## Camk2g (Calcium/calmodulin-dependent protein kinase type II subunit gamma) in Mus musculus (entries 1 to 188 of 377)

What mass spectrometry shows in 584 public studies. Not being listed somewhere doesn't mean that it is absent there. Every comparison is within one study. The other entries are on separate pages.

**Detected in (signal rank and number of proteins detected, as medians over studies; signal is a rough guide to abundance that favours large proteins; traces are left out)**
• thoracic aorta | #460 of 7900 (1 study)
• brainstem | #490 of 5000 (2 studies, 430 to 550)
• muscle | #420 of 3500 (3 studies, 410 to 450)
• lung fibroblasts | #600 of 7100 (1 study)
• hippocampal neurons | #680 of 7300 (2 studies, 470 to 890)
• motor cortex | #370 of 2100 (1 study)
• triceps brachii muscle | #380 of 2000 (1 study)
• astrocytes | #710 of 6800 (2 studies, 340 to 1100)
• cerebral cortex | #580 of 4500 (15 studies, middle half 460 to 900)
• GT1-7 cells | #540 of 3700 (1 study)
• cortex | #450 of 2500 (3 studies, 360 to 800)
• dorsal root ganglion | #810 of 7900 (3 studies, 600 to 1500)
• spinal cord | #520 of 3300 (5 studies, 110 to 540)
• frontal cortex | #610 of 4200 (3 studies, 150 to 740)
• olfactory bulb | #700 of 5200 (2 studies, 320 to 1100)
• calvarial osteoblasts | #740 of 4800 (1 study)
• brain | #720 of 4400 (45 studies, middle half 510 to 1000)
• striatum | #780 of 4900 (10 studies, middle half 660 to 1500)
• MII oocytes | #830 of 5200 (3 studies, 650 to 1400)
• gastrocnemius muscle | #640 of 3100 (6 studies, 370 to 1100)
• thalamus | #840 of 5200 (2 studies, 650 to 1000)
• tibialis anterior muscle | #510 of 1900 (4 studies, 320 to 610)
• cerebellum | #800 of 4500 (10 studies, middle half 640 to 990)
• hippocampus | #780 of 4100 (43 studies, middle half 560 to 1000)
• dentate gyrus granule cell layer | #750 of 3700 (1 study)
• ventral tegmental area | #710 of 3200 (1 study)
• extensor digitorum longus muscle | #720 of 3400 (2 studies, 510 to 940)
• skeletal muscle | #740 of 3500 (14 studies, middle half 530 to 870)
• mixed forebrain culture | #730 of 3300 (1 study)
• γδT17 cells | #990 of 6100 (1 study)
• hypothalamus | #800 of 3900 (9 studies, middle half 590 to 980)
• mesangial cells | #760 of 3500 (1 study)
• quadriceps muscle | #720 of 3100 (3 studies, 540 to 1700)
• primary neurons | #1300 of 9200 (1 study)
• rectus femoris muscle | #700 of 2700 (1 study)
• aorta | #810 of 3600 (5 studies, 150 to 1800)
• skeletal muscle fibers | #440 of 1000 (2 studies, 270 to 610)
• tenocytes | #1100 of 6200 (1 study)
• muscle-tendon junction | #820 of 3400 (1 study)
• intestinal smooth muscle | #440 of 960 (1 study)
• corpus callosum | #1000 of 5100 (2 studies, 440 to 1600)
• hippocampal slice culture | #620 of 1800 (1 study)
• full-grown oocytes | #840 of 3200 (2 studies, 680 to 1000)
• prefrontal cortex | #1100 of 5600 (4 studies, 580 to 2800)
• 8-cell embryo | #660 of 1900 (4 studies, 490 to 1200)
• superior mesenteric artery | #750 of 2400 (1 study)
• late 2-cell embryo | #1100 of 5200 (2 studies, 960 to 1200)
• 2-cell embryo | #660 of 1800 (2 studies, 590 to 730)
• dentate gyrus | #950 of 3800 (2 studies, 890 to 1000)
• 4-cell embryo | #650 of 1700 (4 studies, 570 to 1300)
• MH22a cells | #1300 of 6300 (1 study)
• forebrain | #1100 of 4700 (2 studies, 830 to 1400)
• late 1-cell embryo | #1200 of 5200 (2 studies, 940 to 1400)
• medial prefrontal cortex | #790 of 2400 (1 study)
• flexor digitorum brevis muscle | #670 of 1700 (1 study)
• oocytes | #880 of 2800 (6 studies, 500 to 2200)
• cortical astrocytes | #1400 of 6500 (1 study)
• prostate | #950 of 3100 (2 studies, 860 to 1000)
• cortical neurons | #1200 of 5200 (8 studies, middle half 990 to 2400)
• cortico-hippocampal neurons | #1100 of 3800 (1 study)
• lens fiber cells | #840 of 2300 (1 study)
• hippocampal CA pyramidal cell layer | #1100 of 3800 (1 study)
• small mesenteric artery | #570 of 1100 (1 study)
• 1-cell embryo | #780 of 2000 (2 studies, 750 to 810)
• middle cerebral artery | #570 of 1100 (1 study)
• cortical neurons (Mus musculus with West Nile virus) | #1200 of 4800 (1 study)
• C2C12 myotubes | #1100 of 3700 (4 studies, 520 to 1300)
• tendon | #1100 of 3600 (1 study)
• oocytes and preimplantation embryos | #920 of 2600 (1 study)
• cultured hippocampal neurons | #1200 of 4400 (1 study)
• medial forebrain bundle | #700 of 1500 (1 study)
• forebrain excitatory neurons | #1200 of 4700 (1 study)
• natural killer cells | #1200 of 4600 (2 studies, 1200 to 1300)
• soleus muscle | #1200 of 4500 (6 studies, 700 to 1600)
• blood myeloid cells | #1400 of 6000 (1 study)
• C2C12 cells | #1600 of 7200 (1 study)
• pericytes | #1400 of 5000 (1 study)
• metaphase II oocytes | #780 of 1600 (1 study)
• fibroblasts | #1600 of 6400 (2 studies, 1400 to 1700)
• liver-recruited macrophages | #1300 of 4600 (1 study)
• Purkinje cells | #1000 of 2600 (1 study)
• skin fibroblasts | #1400 of 5400 (1 study)
• neural retina | #1600 of 6200 (2 studies, 1400 to 1700)
• left ventricle | #1400 of 4800 (5 studies, 1400 to 2400)
• LM3 cells | #1600 of 5800 (1 study)
• germinal vesicle oocytes | #1300 of 3800 (2 studies, 850 to 1700)
• NIH-3T3 cells | #1700 of 6200 (4 studies, 1200 to 3700)
• right ventricle | #1500 of 4900 (3 studies, 1400 to 2400)
• ventral mesencephalon | #810 of 1500 (1 study)
• primary myoblasts | #1500 of 5000 (2 studies, 1200 to 1800)
• aortic root | #1100 of 2400 (1 study)
• heart left ventricle | #1500 of 4600 (4 studies, 1200 to 1700)
• sciatic nerve | #1600 of 5500 (6 studies, 1000 to 2000)
• embryonic cerebral cortex | #1700 of 6200 (2 studies, 1400 to 2000)
• spinal cord macrophages | #2000 of 8400 (1 study)
• right atrium | #1600 of 5500 (2 studies, 1600 to 1700)
• left atrium | #1600 of 5300 (2 studies, 1400 to 1800)
• caudate putamen | #860 of 1500 (1 study)
• mast cells | #1800 of 6600 (1 study)
• morula | #1100 of 2400 (4 studies, 550 to 1400)
• midbrain | #1600 of 5100 (1 study)
• stomach | #2000 of 7700 (3 studies, 1800 to 2500)
• retina | #1500 of 4500 (10 studies, middle half 1300 to 1700)
• brain endothelial cells | #1700 of 5500 (3 studies, 1400 to 2600)
• glomerular endothelial cells | #1500 of 4000 (1 study)
• cardiac outflow tract | #1800 of 6200 (1 study)
• bone marrow-derived dendritic cells | #1300 of 3200 (1 study)
• thymus | #2100 of 7800 (3 studies, 1800 to 3100)
• retinal progenitor cells | #1600 of 4700 (1 study)
• podocytes | #1800 of 5500 (2 studies, 1700 to 1800)
• ovary | #2000 of 6900 (2 studies, 1900 to 2100)
• cardiomyocytes | #1900 of 5800 (2 studies, 1700 to 2000)
• colon (Mus musculus with Citrobacter rodentium) | #1700 of 4700 (1 study)
• Hoxb8-derived macrophages | #1800 of 5100 (2 studies, 1700 to 1900)
• anterior presomitic mesoderm | #2200 of 7500 (1 study)
• macrophages | #1900 of 5500 (2 studies, 1800 to 1900)
• bone marrow neutrophils | #1600 of 4000 (3 studies, 1400 to 2300)
• blood progenitor cells | #2300 of 8300 (1 study)
• suprachiasmatic nucleus | #980 of 1500 (1 study)
• circle of Willis | #1600 of 4000 (1 study)
• nucleus accumbens | #1100 of 1700 (4 studies, 290 to 2700)
• posterior presomitic mesoderm | #2200 of 7400 (1 study)
• large intestine | #2200 of 7300 (1 study)
• diaphragm | #2000 of 6100 (1 study)
• fetal liver HSPCs | #1600 of 3800 (1 study)
• somites | #2300 of 7500 (1 study)
• Th2 cells | #2300 of 7200 (2 studies, 1700 to 2800)
• cerebrospinal fluid | #1200 of 2200 (1 study)
• embryonic fibroblasts | #2100 of 6400 (23 studies, middle half 1500 to 2800)
• peripheral nerve | #1500 of 2900 (1 study)
• cytotoxic T cells | #2200 of 6600 (5 studies, 2100 to 2400)
• testis | #2300 of 6600 (6 studies, 1700 to 4700)
• IMG microglial cells | #2500 of 7700 (2 studies, 1800 to 3100)
• heart | #1900 of 4400 (23 studies, middle half 1300 to 2300)
• nucleus pulposus | #1800 of 4300 (1 study)
• lung | #2300 of 6300 (15 studies, middle half 1900 to 2700)
• ML-1 cells | #2400 of 7000 (1 study)
• lung tumor | #2200 of 5500 (1 study)
• hematopoietic progenitor cells | #2400 of 6600 (1 study)
• cecum | #1900 of 4200 (1 study)
• LLC cells | #2200 of 5500 (1 study)
• lung neutrophils | #1900 of 4000 (2 studies, 1300 to 2400)
• jejunum | #2600 of 7600 (2 studies, 1800 to 3400)
• granulosa cells | #1700 of 3200 (1 study)
• embryo | #2200 of 5400 (2 studies, 1100 to 3300)
• TtT/GF cells | #1300 of 2000 (1 study)
• bone marrow inflammatory monocytes | #2500 of 6700 (1 study)
• muscle satellite cells | #1600 of 2700 (1 study)
• glomerulus | #2600 of 7400 (2 studies, 2100 to 3100)
• blood basophils | #1900 of 3700 (1 study)
• bEnd.3 cells | #2300 of 5300 (2 studies, 2100 to 2400)
• T cells | #2600 of 6800 (2 studies, 2300 to 2800)
• kidney abscess (Mus musculus with Staphylococcus aureus) | #1400 of 2100 (1 study)
• embryo head | #2700 of 7400 (1 study)
• cortical cultures | #2000 of 4200 (1 study)
• cultured microglia | #2700 of 7000 (1 study)
• colon | #2200 of 4800 (7 studies, 1700 to 2400)
• epididymal white adipose tissue | #2400 of 5500 (4 studies, 1600 to 3000)
• subcutaneous adipose tissue | #2500 of 6200 (2 studies, 2100 to 3000)
• neural stem cells | #2600 of 6500 (2 studies, 2000 to 3200)
• blastocyst | #2300 of 5100 (2 studies, 2000 to 2600)
• CD8+ T cells | #2700 of 6700 (12 studies, middle half 2100 to 2900)
• Hoxb8-derived neutrophils | #2000 of 3900 (1 study)
• pancreatic cancer organoids | #2300 of 5100 (1 study)
• pancreatic islets | #3000 of 8500 (2 studies, 2000 to 4000)
• liver endothelial cells | #2100 of 4100 (1 study)
• spermatogonia | #2500 of 5900 (2 studies, 2400 to 2700)
• spleen T cells | #1900 of 3300 (1 study)
• preosteoclasts | #2500 of 5600 (1 study)
• N9 microglia | #2600 of 6300 (1 study)
• muscle stem cells | #2600 of 5900 (2 studies, 2500 to 2600)
• spermatocytes | #2900 of 7000 (1 study)
• CD4+ T cells | #2900 of 7100 (7 studies, 1700 to 4400)
• cancer-associated fibroblasts | #2600 of 5500 (1 study)
• head | #2600 of 5800 (1 study)
• MutuDC cells | #2800 of 6400 (1 study)
• E0771 cells | #2700 of 6000 (1 study)
• neural progenitor cells | #2300 of 4300 (2 studies, 1200 to 3300)
• cortical cultures (Mus musculus with Human alphaherpesvirus 1) | #2200 of 4100 (1 study)
• spinal cord stem cell cultures | #2500 of 4900 (1 study)
• B16 cells | #2600 of 5600 (1 study)
• visceral adipose tissue | #3300 of 8700 (1 study)
• naive CD8+ T cells | #2400 of 4700 (2 studies, 2200 to 2600)
• kidney | #3000 of 7000 (6 studies, 1700 to 4400)
• 3T3-L1 adipocytes | #1900 of 3000 (1 study)
• mini-oocytes | #2800 of 6000 (1 study)
• neocortex | #2600 of 5100 (1 study)
• lymph node T cells | #3100 of 7000 (1 study)